**Caenorhabditis elegans mms-19 (Yeast MMS related)**

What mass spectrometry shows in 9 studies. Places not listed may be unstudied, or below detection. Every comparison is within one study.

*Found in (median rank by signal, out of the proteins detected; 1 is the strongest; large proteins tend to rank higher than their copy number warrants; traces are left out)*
* young adult  #2500 of 5400 (1 study)
* whole organism  #2900 of 4900 (2 studies, 2600 to 3100)
* whole body  #3000 of 5100 (2 studies)
* whole animal  #3200 of 5500 (2 studies, 3000 to 3400)

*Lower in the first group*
* UV-B (60 mJ/cm2, 6 h) vs mock treatment, in whole L1 larvae of Caenorhabditis elegans (wild type N2): 1.7-fold (n=5)
* UV-B (60 mJ/cm2, 6 h) vs mock treatment, in whole L1 larvae of Caenorhabditis elegans lin-52(n771) mutants: 1.5-fold (n=5)

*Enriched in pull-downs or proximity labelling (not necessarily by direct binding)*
* Sip1 pull-down vs pre-immune serum control, at 20 °C, in antiserum co-immunoprecipitations from lysate of mixed-stage Caenorhabditis elegans worms: 2.6-fold (n=3)
* Hsp16.2 pull-down vs pre-immune serum control, at 20 °C, in antiserum co-immunoprecipitations from lysate of mixed-stage Caenorhabditis elegans worms: 3.1-fold (n=3)